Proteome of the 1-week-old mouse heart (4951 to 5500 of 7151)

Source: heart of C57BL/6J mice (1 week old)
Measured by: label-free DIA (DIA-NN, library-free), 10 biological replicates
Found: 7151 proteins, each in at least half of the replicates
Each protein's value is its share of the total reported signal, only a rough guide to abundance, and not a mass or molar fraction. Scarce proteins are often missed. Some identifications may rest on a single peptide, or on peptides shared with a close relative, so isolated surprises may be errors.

symbol	abundance (ppm)	detected in
Heatr3	6.4	10/10
Ncdn	6.4	10/10
Cd59a	6.4	10/10
Ikbkg	6.4	10/10
Chlsn	6.4	9/10
Cog2	6.4	10/10
Itga2	6.4	10/10
Fbxo6	6.4	10/10
Chm	6.4	10/10
Arsa	6.4	10/10
Arhgef10l	6.3	10/10
Bod1	6.3	10/10
Pcnt	6.3	10/10
Dnmbp	6.3	9/10
Uba7	6.3	10/10
Slc2a1	6.3	10/10
Dcaf11	6.3	10/10
Rasgrp2	6.3	9/10
Ctu2	6.3	10/10
Gtf3c3	6.3	10/10
Capn7	6.3	10/10
Ighv6-3	6.3	9/10
Slc31a1	6.3	10/10
Nfkb2	6.3	10/10
Ttc4	6.3	10/10
Mocs2	6.3	9/10
Rpia	6.3	10/10
Mospd1	6.3	10/10
Rap1gap2	6.3	10/10
Szrd1	6.3	10/10
Clcn7	6.3	8/10
Nbea	6.3	10/10
Dnph1	6.3	10/10
Dpy19l1	6.3	9/10
Zfyve1	6.3	10/10
Ppp1r21	6.3	10/10
Dock8	6.3	8/10
Camsap3	6.3	9/10
Nxn	6.3	10/10
Rrp1b	6.3	10/10
Zfp13	6.3	8/10
Wipf1	6.3	9/10
Med27	6.3	8/10
Ythdc2	6.3	10/10
Clptm1l	6.3	10/10
Afm	6.3	10/10
Fgfr1op2	6.3	10/10
Dgkz	6.3	10/10
Apoc3	6.3	10/10
Gpt2	6.2	10/10
Pex3	6.2	10/10
Nmt2	6.2	10/10
Tp53bp2	6.2	10/10
Jmy	6.2	10/10
Cwf19l1	6.2	10/10
Slc30a7	6.2	10/10
Fbxo3	6.2	10/10
Prpsap2	6.2	10/10
Commd1	6.2	10/10
Agpat5	6.2	10/10
Commd10	6.2	10/10
Golph3l	6.2	10/10
Znfx1	6.2	10/10
Glis2	6.2	10/10
Yif1a	6.1	10/10
Micu2	6.1	10/10
Wdr43	6.1	10/10
Frmd8	6.1	10/10
Slc4a3	6.1	10/10
Ttl	6.1	10/10
Adgrl2	6.1	10/10
Pars2	6.1	10/10
Wdfy1	6.1	8/10
Kifbp	6.1	9/10
Ocrl	6.1	10/10
Mxra8	6.1	10/10
Rnf185	6.1	5/10
Angel2	6.1	10/10
Nop9	6.1	10/10
Dnajb12	6.1	10/10
Tle3	6.1	10/10
Os9	6.1	10/10
Kcnd1	6.1	10/10
Tut4	6.1	10/10
Sirpa	6.1	10/10
Sptlc1	6.1	10/10
Trappc8	6.1	10/10
Exosc5	6.1	10/10
Klhl9	6.1	10/10
Wdr11	6.1	10/10
Nacc1	6.1	10/10
Kdr	6.1	10/10
Bod1l	6.1	10/10
Tspan13	6.1	10/10
Cnst	6	10/10
Homer2	6	10/10
Tbc1d24	6	10/10
Itprip	6	10/10
Gucy1a2	6	9/10
Ca8	6	10/10
Helb	6	10/10
Cuedc2	6	9/10
Rab31	6	10/10
Tmem39b	6	8/10
Fam241a	6	10/10
Jam3	6	10/10
Cip2a	6	9/10
Nemf	6	10/10
Snrnp27	6	10/10
Ankrd40	6	10/10
Prag1	6	9/10
Caskin1	6	10/10
Ag2	6	10/10
Vipas39	6	10/10
Selenoo	6	10/10
Myo9b	6	10/10
Tmem87a	6	10/10
Higd1b	6	10/10
Kcmf1	6	10/10
Paox	6	10/10
Fam3a	6	9/10
Sbf1	6	10/10
Aasdhppt	6	10/10
Zc3h13	6	10/10
Rprd1a	6	10/10
Mt3	6	10/10
Ptpn12	6	10/10
Armh3	6	10/10
Reep3	6	10/10
Phactr2	6	10/10
Gramd4	6	10/10
Nr2c2	6	9/10
Kdsr	6	10/10
G6pc3	5.9	10/10
Gm55359	5.9	9/10
CEFIP	5.9	10/10
Arhgef17	5.9	10/10
Wdr44	5.9	10/10
Uprt	5.9	10/10
Eef2k	5.9	10/10
Man2a2	5.9	10/10
Calcrl	5.9	10/10
Cd1d1	5.9	10/10
Tubgcp2	5.9	10/10
Exosc4	5.9	10/10
Ints4	5.9	10/10
Phykpl	5.9	10/10
Rnf113a2	5.9	10/10
Ncor1	5.9	10/10
Wapl	5.9	10/10
Ap3s1	5.9	10/10
Taok1	5.9	10/10
C2cd3	5.9	6/10
Ubac2	5.9	10/10
Gabarap	5.9	8/10
Ehmt2	5.9	10/10
Zc2hc1c	5.9	6/10
Wwp2	5.9	10/10
Pfn3	5.9	6/10
H2-Oa	5.9	5/10
Cpsf4	5.9	10/10
Fam76b	5.9	10/10
Inpp5d	5.9	10/10
Mapk8ip3	5.9	10/10
Pi4k2a	5.9	10/10
Rgs10	5.8	10/10
Nr2f2	5.8	10/10
Trappc10	5.8	10/10
Map7	5.8	10/10
Shoc2	5.8	10/10
Prmt9	5.8	7/10
Pard3	5.8	10/10
Ormdl2	5.8	9/10
Morf4l2	5.8	8/10
Fzd7	5.8	10/10
Zkscan3	5.8	9/10
Fhip2a	5.8	10/10
Pir	5.8	8/10
Ifit3	5.8	7/10
Wrnip1	5.8	10/10
Plk1	5.8	8/10
Bloc1s2	5.8	10/10
Pdzd8	5.8	10/10
Kctd5	5.8	8/10
Mapkbp1	5.8	5/10
Fli1	5.8	10/10
Spon1	5.8	10/10
Ctdsp1	5.8	10/10
Rnaseh2a	5.8	10/10
Chmp7	5.8	10/10
Rnf11	5.8	8/10
Mtmr3	5.8	10/10
Erlin1	5.8	10/10
Morc3	5.8	10/10
Pik3r4	5.8	10/10
Morc2a	5.8	10/10
Cibar2	5.8	10/10
Pgm2l1	5.7	10/10
Mterf2	5.7	10/10
Elp4	5.7	10/10
Ebf3	5.7	10/10
Wdr91	5.7	10/10
Ark2n	5.7	10/10
Dbr1	5.7	10/10
Eloa	5.7	10/10
Slc4a1ap	5.7	9/10
Gcc2	5.7	10/10
Fnbp4	5.7	10/10
Atg4b	5.7	10/10
Rassf2	5.7	10/10
Sdhaf4	5.7	10/10
Mief1	5.7	10/10
Fntb	5.7	10/10
Rpp30	5.7	10/10
Garre1	5.7	10/10
Dvl3	5.7	10/10
Tk1	5.7	10/10
Exosc3	5.7	10/10
Rasa3	5.7	10/10
Trio	5.6	10/10
Aqp4	5.6	10/10
Pdgfrb	5.6	10/10
Washc2	5.6	10/10
Pip4k2a	5.6	7/10
Fbxl20	5.6	10/10
Cyria	5.6	10/10
Atp6v0a2	5.6	10/10
Igkv3-7	5.6	10/10
Gpalpp1	5.6	9/10
Exog	5.6	10/10
Tox4	5.6	10/10
Pex16	5.6	9/10
Phip	5.6	10/10
Spin1	5.6	10/10
Rel	5.6	10/10
Trappc2	5.6	6/10
Tia1	5.6	10/10
Nmd3	5.6	10/10
Dclk1	5.6	10/10
Coro2b	5.6	10/10
Gtf3c2	5.6	10/10
Ncor2	5.6	10/10
Scfd2	5.6	10/10
Bid	5.6	5/10
Zbtb20	5.6	10/10
Sdcbp	5.6	10/10
Bop1	5.6	10/10
Kif3a	5.6	10/10
Pten	5.6	10/10
Trmt1l	5.6	10/10
Cdkn1c	5.6	10/10
Hgsnat	5.5	6/10
Cyfip2	5.5	10/10
AW551984	5.5	10/10
Herc1	5.5	10/10
Tubgcp3	5.5	10/10
Lmod3	5.5	10/10
Nop10	5.5	10/10
Arhgap5	5.5	10/10
Ppm1e	5.5	10/10
Wdsub1	5.5	10/10
Tor1a	5.5	10/10
Myh3	5.5	5/10
Polr2j	5.5	10/10
Haus8	5.5	10/10
B3gnt6	5.5	5/10
Sulf1	5.5	10/10
Arid2	5.5	10/10
Ddx49	5.5	9/10
Commd7	5.5	10/10
Llgl2	5.5	10/10
Sugp1	5.5	10/10
Tubb1	5.5	10/10
Dock4	5.5	10/10
Atg16l1	5.5	10/10
Commd8	5.5	10/10
Ccdc102a	5.5	8/10
Saal1	5.5	10/10
Elovl1	5.5	10/10
Mea1	5.5	10/10
Adamtsl4	5.5	10/10
Kif4	5.5	10/10
Eral1	5.4	10/10
Tmem147	5.4	10/10
Nsd2	5.4	10/10
Dimt1	5.4	9/10
Plxdc2	5.4	10/10
Htatip2	5.4	9/10
Abcc8	5.4	10/10
Arhgef15	5.4	10/10
Rsf1	5.4	10/10
Sec61a2	5.4	10/10
Cog3	5.4	10/10
Sft2d3	5.4	10/10
Exoc6	5.4	10/10
Syne3	5.4	10/10
Pak4	5.4	10/10
Spns1	5.4	10/10
Habp4	5.4	10/10
Sh2b1	5.4	10/10
Spats2	5.4	10/10
Golga7	5.4	10/10
Eogt	5.4	10/10
Gabpb1	5.4	10/10
Crybg3	5.4	10/10
Znf346	5.4	8/10
Loxl2	5.4	10/10
Cdc37l1	5.4	10/10
Eps8	5.4	10/10
Lsm14b	5.4	10/10
Gpr107	5.4	7/10
Pctp	5.4	7/10
Bet1l	5.4	10/10
Lsg1	5.4	9/10
Dcaf6	5.4	10/10
Wdr41	5.4	10/10
Tecpr1	5.4	10/10
Frmd6	5.4	7/10
Dym	5.3	10/10
Serpina3m	5.3	8/10
Rwdd4	5.3	10/10
Sh3bgrl2	5.3	10/10
Ipo8	5.3	10/10
Fam91a1	5.3	10/10
Atpsckmt	5.3	10/10
Senp7	5.3	10/10
Ngp	5.3	9/10
Q80WR5	5.3	8/10
Rcbtb1	5.3	5/10
Slc39a7	5.3	10/10
Slc38a2	5.3	10/10
Ago1	5.3	10/10
Scn7a	5.3	6/10
Pitpnm1	5.3	10/10
Nfkbia	5.3	7/10
Siae	5.3	10/10
C5	5.3	10/10
D17h6s53e	5.3	7/10
Tapbp	5.3	10/10
Nudt12	5.3	7/10
Flvcr2	5.3	9/10
Ppm1l	5.3	10/10
Arhgap10	5.3	10/10
Rchy1	5.3	10/10
Patj	5.3	7/10
Stard5	5.3	10/10
Dmxl2	5.3	10/10
Gnpnat1	5.3	10/10
Mios	5.3	10/10
Tmem119	5.3	6/10
Ccn2	5.3	10/10
Edc3	5.3	10/10
Serpind1	5.3	10/10
Parg	5.3	10/10
Luc7l	5.3	10/10
Nubp2	5.3	10/10
Virma	5.2	10/10
Nosip	5.2	10/10
Taf9	5.2	10/10
Znf330	5.2	10/10
Mtif3	5.2	10/10
Arsb	5.2	10/10
Zmym4	5.2	9/10
Pxmp2	5.2	10/10
Sdsl	5.2	10/10
Tbc1d1	5.2	10/10
Lyrm9	5.2	10/10
H2-K1	5.2	10/10
Ccdc127	5.2	10/10
Pmvk	5.2	10/10
Polr1g	5.2	9/10
Elof1	5.2	9/10
Klhl22	5.2	10/10
Ror1	5.2	10/10
Kcnq1	5.2	10/10
Mkrn2	5.2	9/10
Znf532	5.2	10/10
Gbp2	5.2	10/10
Dennd5a	5.2	10/10
Smpdl3a	5.2	9/10
Mzt2	5.2	9/10
Hdac3	5.2	9/10
Hectd4	5.2	10/10
Eif2d	5.2	10/10
Cbr3	5.2	10/10
Psmd10	5.2	10/10
Sumo3	5.2	10/10
Sp1	5.2	10/10
Med22	5.2	8/10
Retreg2	5.2	9/10
Get1	5.2	7/10
Micu1	5.1	10/10
Rrp9	5.1	8/10
Tjap1	5.1	10/10
Tmem123	5.1	10/10
Ubap1	5.1	10/10
Rai14	5.1	10/10
Lipt2	5.1	10/10
Acbd6	5.1	9/10
Wwp1	5.1	10/10
Dmac2	5.1	10/10
Arl15	5.1	9/10
Zftraf1	5.1	10/10
S1pr1	5.1	10/10
Chd2	5.1	10/10
Trim33	5.1	10/10
Fez2	5.1	10/10
Nubpl	5.1	10/10
Abi2	5.1	10/10
Pgghg	5.1	9/10
Mast1	5.1	6/10
Tut7	5.1	10/10
Wdfy3	5.1	10/10
Tmem168	5.1	10/10
Paip2	5.1	10/10
Arhgap23	5.1	10/10
Pum3	5.1	10/10
Ston1	5.1	9/10
Rbbp6	5.1	10/10
Hnmt	5.1	9/10
Tspan18	5.1	8/10
Rbpj	5.1	10/10
Ptpn6	5.1	10/10
Nf2	5.1	10/10
Asap2	5.1	10/10
Ifi47	5	10/10
Mpped2	5	10/10
Plxna4	5	10/10
Kif14	5	10/10
Vma22	5	10/10
Stx2	5	10/10
Bcap29	5	10/10
Pop1	5	10/10
Efemp1	5	10/10
Qsox1	5	10/10
Scg2	5	5/10
Cdkal1	5	10/10
Leprot	5	9/10
Ncaph	5	10/10
Ppp2r1b	5	10/10
Prkce	5	10/10
Zfp91	5	10/10
Ints11	5	10/10
Sec61g	5	9/10
Becn1	5	10/10
Plbd1	5	10/10
Pgap3	5	9/10
Nudt6	5	10/10
Zmat2	5	10/10
Wdr6	5	10/10
Retsat	5	10/10
Josd2	5	10/10
Prkar2b	5	10/10
Trmu	5	10/10
Mtss1	5	10/10
Vps13d	5	10/10
Gfod1	5	10/10
Ppp1r1b	4.9	10/10
Parp3	4.9	10/10
Lpin1	4.9	10/10
Xiap	4.9	9/10
Cst6	4.9	7/10
Dok1	4.9	5/10
Hbb-y	4.9	6/10
Atf7ip	4.9	10/10
Trappc9	4.9	10/10
Cnot7	4.9	10/10
Tcaf2	4.9	10/10
Prim2	4.9	10/10
Etv6	4.9	7/10
Naglu	4.9	10/10
Zfyve16	4.9	10/10
Traf2	4.9	9/10
Psd3	4.9	6/10
Pde4b	4.9	10/10
Them6	4.9	9/10
Cetn3	4.9	9/10
Thnsl1	4.9	10/10
Dtx3l	4.9	10/10
Pex1	4.9	9/10
Eif4enif1	4.9	9/10
Taok2	4.9	10/10
Plekha2	4.9	10/10
Ahcyl2	4.9	9/10
Bnip3l	4.9	9/10
Gpr180	4.9	10/10
Itfg1	4.9	10/10
Paxip1	4.9	8/10
Rbm6	4.8	9/10
Cdnf	4.8	7/10
Ints12	4.8	8/10
Efnb2	4.8	6/10
Mpp7	4.8	10/10
Slc41a3	4.8	10/10
Spats2l	4.8	10/10
Ints6	4.8	10/10
Gtpbp8	4.8	10/10
Npff	4.8	5/10
Ppef2	4.8	5/10
Derpc	4.8	9/10
Fem1aa	4.8	7/10
Gclc	4.8	10/10
Slc4a4	4.8	10/10
Cmc4	4.8	10/10
Fgf13	4.8	10/10
Cetn2	4.8	10/10
Golm2	4.8	8/10
Cdk12	4.8	10/10
Bloc1s4	4.8	10/10
Fsd1l	4.8	10/10
Ttc7b	4.8	10/10
Bst2	4.8	9/10
Tmem63a	4.8	10/10
Itpkb	4.8	10/10
Colec12	4.8	8/10
Q9D937	4.8	10/10
Llph	4.8	9/10
Nelfe	4.8	10/10
Heatr6	4.7	10/10
Myo5a	4.7	5/10
Exosc1	4.7	10/10
Egfr	4.7	10/10
Rnf31	4.7	10/10
Ddx27	4.7	8/10
Slc16a3	4.7	10/10
Zc3hav1l	4.7	9/10
Rab34	4.7	8/10
Aida	4.7	10/10
Stxbp6	4.7	8/10
Uck2	4.7	9/10
Sdf4	4.7	10/10
Tsc2	4.7	10/10
Afap1	4.7	7/10
Zfand2b	4.7	10/10
Ppil2	4.7	10/10
Pon1	4.7	9/10
Trim32	4.7	10/10
Thnsl2	4.7	10/10
Dda1	4.7	9/10
Gnaz	4.7	5/10
Znf598	4.7	10/10
Max	4.7	10/10
Mief2	4.7	10/10
Alkbh5	4.7	10/10
Heatr5a	4.7	10/10
Cpeb2	4.7	10/10
Arl6	4.7	10/10
Arhgap12	4.7	10/10
Plekha1	4.7	10/10
Qtrt1	4.7	10/10